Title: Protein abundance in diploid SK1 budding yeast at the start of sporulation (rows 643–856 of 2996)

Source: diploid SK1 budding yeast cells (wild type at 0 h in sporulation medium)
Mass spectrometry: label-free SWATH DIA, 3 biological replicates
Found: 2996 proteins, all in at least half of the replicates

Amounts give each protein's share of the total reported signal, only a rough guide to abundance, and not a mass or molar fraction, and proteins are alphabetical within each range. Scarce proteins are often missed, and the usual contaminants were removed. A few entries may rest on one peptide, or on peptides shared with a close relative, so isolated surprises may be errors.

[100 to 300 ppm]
symbol	name
ADE4	Amidophosphoribosyltransferase
ADY2	Accumulation of dyads protein 2
AIM17	Probable oxidoreductase AIM17
AIM24	Altered inheritance of mitochondria protein 24, mitochondrial
ALO1	D-arabinono-1,4-lactone oxidase
ANB1	Eukaryotic translation initiation factor 5A-2
APT1	Adenine phosphoribosyltransferase 1
ARO2	Chorismate synthase ARO2
ARP2	Actin-related protein 2
ARX1	Probable metalloprotease ARX1
ASN1	Asparagine synthetase [glutamine-hydrolyzing] 1
ATP11	Protein ATP11, mitochondrial
BBC1	Myosin tail region-interacting protein MTI1
BMH2	Protein BMH2
c("YBL075C	
c("YBR011C	
c("YBR263W	
c("YDL022W	
c("YER081W	
c("YGR043C	
c("YJL130C	
c("YKL081W	
c("YLR287C-A	
c("YLR432W	
c("YML085C	
c("YMR207C	
c("YMR321C	
c("YOR204W	
CAP1	F-actin-capping protein subunit alpha
CCP1	Cytochrome c peroxidase, mitochondrial
CCT6	T-complex protein 1 subunit zeta
CDC12	Cell division control protein 12
CDC37	Hsp90 co-chaperone Cdc37
CHS6	Chitin biosynthesis protein CHS6
CIT3	Citrate synthase 3, mitochondrial
COX17	Cytochrome c oxidase copper chaperone
CPR5	Peptidyl-prolyl cis-trans isomerase D
CRP1	Cruciform DNA-recognizing protein 1
CRR1	Probable glycosidase CRR1
CTA1	Peroxisomal catalase A
CTR3	Copper transport protein CTR3
DBP3	ATP-dependent RNA helicase DBP3
DHH1	ATP-dependent RNA helicase DHH1
DLD2	D-2-hydroxyglutarate--pyruvate transhydrogenase DLD2
DMC1	Meiotic recombination protein DMC1
DSK2	Ubiquitin domain-containing protein DSK2
DYS1	Deoxyhypusine synthase
EDE1	EH domain-containing and endocytosis protein 1
EHD3	Small ribosomal subunit protein mS47
ENT3	Epsin-3
ERG9	Squalene synthase ERG9
EXG1	Glucan 1,3-beta-glucosidase I/II
FCF2	rRNA-processing protein FCF2
FCY1	Cytosine deaminase
FET5	Iron transport multicopper oxidase FET5
FRD1	Fumarate reductase 1
GAS2	1,3-beta-glucanosyltransferase GAS2
GCN1	eIF-2-alpha kinase activator GCN1
GGC1	Mitochondrial GTP/GDP carrier protein 1
GLC7	Serine/threonine-protein phosphatase PP1-2
GLO1	Glyoxalase I
GUT1	Glycerol kinase
HBN1	Putative nitroreductase HBN1
HCH1	Hsp90 co-chaperone HCH1
HIS5	Histidinol-phosphate aminotransferase
HIS7	Imidazole glycerol phosphate synthase hisHF
HOM3	Aspartokinase
HRI1	Protein HRI1
HSP26	Heat shock protein 26
HTA1	Histone H2A.1
HYR1	Glutathione peroxidase-like peroxiredoxin HYR1
ICL2	Mitochondrial 2-methylisocitrate lyase ICL2
INO1	Inositol-3-phosphate synthase
IRC24	Benzil reductase ((S)-benzoin forming) IRC24
ISD11	Protein ISD11
LAP2	Leucine aminopeptidase 2
LSB3	LAS seventeen-binding protein 3
LYS1	Saccharopine dehydrogenase [NAD(+), L-lysine-forming]
LYS9	Saccharopine dehydrogenase [NADP(+), L-glutamate-forming]
MAS1	Mitochondrial-processing peptidase subunit beta
MAS2	Mitochondrial-processing peptidase subunit alpha
MCK1	Protein kinase MCK1
MET3	Sulfate adenylyltransferase
MGM101	Mitochondrial genome maintenance protein MGM101
MIC10	MICOS complex subunit MIC10
MIC19	MICOS complex subunit MIC19
MIX14	Mitochondrial intermembrane space cysteine motif-containing protein MIX14
MIX17	Mitochondrial intermembrane space cysteine motif-containing protein MIX17
MKT1	Post-transcriptional regulator MKT1
MRPL1	Large ribosomal subunit protein uL1m
MSS116	ATP-dependent RNA helicase MSS116, mitochondrial
MTC1	Maintenance of telomere capping protein 1
NAP1	Nucleosome assembly protein
NCE102	Non-classical export protein 2
NCL1	Multisite-specific tRNA:(cytosine-C(5))-methyltransferase
NDE1	External NADH-ubiquinone oxidoreductase 1, mitochondrial
NEW1	[NU+] prion formation protein 1
NHP6B	Non-histone chromosomal protein 6B
NIF3	NGG1-interacting factor 3
NPT1	Nicotinate phosphoribosyltransferase
NSR1	Nuclear localization sequence-binding protein
NUP2	Nucleoporin NUP2
OLE1	Acyl-CoA desaturase 1
PAI3	Protease A inhibitor 3
PAN1	Actin cytoskeleton-regulatory complex protein PAN1
PBP1	PAB1-binding protein 1
PDX3	Pyridoxamine 5'-phosphate oxidase
PES4	Protein PES4
PIM1	Lon protease homolog, mitochondrial
POB3	FACT complex subunit POB3
POL30	Proliferating cell nuclear antigen
POX1	Acyl-coenzyme A oxidase
PRC1	Carboxypeptidase Y
PRD1	Saccharolysin
PRE1	Proteasome subunit beta type-4
PRE10	Probable proteasome subunit alpha type-7
PRE2	Proteasome subunit beta type-5
PRE4	Proteasome subunit beta type-7
PRO2	Gamma-glutamyl phosphate reductase
PRS3	Ribose-phosphate pyrophosphokinase 3
PRS5	Ribose-phosphate pyrophosphokinase 5
PYK2	Pyruvate kinase 2
RAS2	Ras-like protein 2
RDL2	Thiosulfate sulfurtransferase RDL2, mitochondrial
RFA1	Replication factor A protein 1
RHO1	GTP-binding protein RHO1
RIB3	3,4-dihydroxy-2-butanone 4-phosphate synthase
RIB4	6,7-dimethyl-8-ribityllumazine synthase
RIM4	Meiotic activator RIM4
RLI1	Translation initiation factor RLI1
RNA1	Ran GTPase-activating protein 1
RNR2	Ribonucleoside-diphosphate reductase small chain 1
RPL14B	Large ribosomal subunit protein eL14B
RPL17A	Large ribosomal subunit protein uL22A
RPL33A	Large ribosomal subunit protein eL33A
RPL36B	Large ribosomal subunit protein eL36B
RPL37A	Large ribosomal subunit protein eL37A
RPL39	Large ribosomal subunit protein eL39
RPN10	26S proteasome regulatory subunit RPN10
RPN12	26S proteasome regulatory subunit RPN12
RPN6	26S proteasome regulatory subunit RPN6
RPN8	26S proteasome regulatory subunit RPN8
RPN9	26S proteasome regulatory subunit RPN9
RPS29B	Small ribosomal subunit protein uS14B
RPT3	26S proteasome regulatory subunit 6B homolog
RRP5	rRNA biogenesis protein RRP5
RRT12	Subtilase-type proteinase RRT12
RRT5	Regulator of rDNA transcription protein 5
RSM19	Small ribosomal subunit protein uS19m
RVS161	Reduced viability upon starvation protein 161
SAM1	S-adenosylmethionine synthase 1
SDS22	Protein phosphatase 1 regulatory subunit SDS22
SDS24	Protein SDS24
SEC17	Alpha-soluble NSF attachment protein
SEC18	Vesicular-fusion protein SEC18
SEC21	Coatomer subunit gamma
SEC26	Coatomer subunit beta
SEC4	Ras-related protein SEC4
SFA1	S-(hydroxymethyl)glutathione dehydrogenase
SFM1	Protein arginine N-methyltransferase SFM1
SHP1	UBX domain-containing protein 1
SOL3	6-phosphogluconolactonase 3
SPR1	Sporulation-specific glucan 1,3-beta-glucosidase
SPR28	Sporulation-regulated protein 28
SPT16	FACT complex subunit SPT16
SRP1	Importin subunit alpha
SSD1	Protein SSD1
SUI3	Eukaryotic translation initiation factor 2 subunit beta
SYG1	Protein SYG1
SYP1	Suppressor of yeast profilin deletion
TDA3	Putative oxidoreductase TDA3
TFS1	Carboxypeptidase Y inhibitor
TIF11	Eukaryotic translation initiation factor 1A
TIF35	Eukaryotic translation initiation factor 3 subunit G
TIF4631	Eukaryotic initiation factor 4F subunit p150
TIF6	Eukaryotic translation initiation factor 6
TMA10	Translation machinery-associated protein 10
TMA20	Translation machinery-associated protein 20
TUM1	Thiosulfate sulfurtransferase TUM1
UBP1	Ubiquitin carboxyl-terminal hydrolase 1
UBP6	Ubiquitin carboxyl-terminal hydrolase 6
URA4	Dihydroorotase
VMA10	V-type proton ATPase subunit G
VMA5	V-type proton ATPase subunit C
VMA6	V-type proton ATPase subunit d
VTC4	Vacuolar transporter chaperone complex subunit 4
WRS1	Tryptophan--tRNA ligase, cytoplasmic
WTM1	Transcriptional modulator WTM1
YAR1	Ankyrin repeat-containing protein YAR1
YAT2	Carnitine O-acetyltransferase YAT2
YCP4	Flavoprotein-like protein YCP4
YDJ1	Mitochondrial protein import protein MAS5
YDL086W	Putative carboxymethylenebutenolidase
YDL124W	NADPH-dependent alpha-keto amide reductase
YFR006W	Uncharacterized peptidase YFR006W
YGR054W	Eukaryotic translation initiation factor 2A
YHR138C	Uncharacterized protein YHR138C
YJR096W	Uncharacterized oxidoreductase YJR096W
YKE2	Prefoldin subunit 6
YKT6	Synaptobrevin homolog YKT6
YLR179C	Uncharacterized protein YLR179C
YML131W	Uncharacterized membrane protein YML131W
YMR027W	Damage-control phosphatase YMR027W
YMR090W	UPF0659 protein YMR090W
YMR099C	Glucose-6-phosphate 1-epimerase
YMR315W	Uncharacterized protein YMR315W
YNL134C	Uncharacterized protein YNL134C
YNL195C	Uncharacterized protein YNL195C
YOP1	Protein YOP1
YPT1	GTP-binding protein YPT1
YPT7	Ypt/Rab-type GTPase YPT7
YRB1	Ran-specific GTPase-activating protein 1
YSA1	ADP-ribose pyrophosphatase
ZTA1	Probable quinone oxidoreductase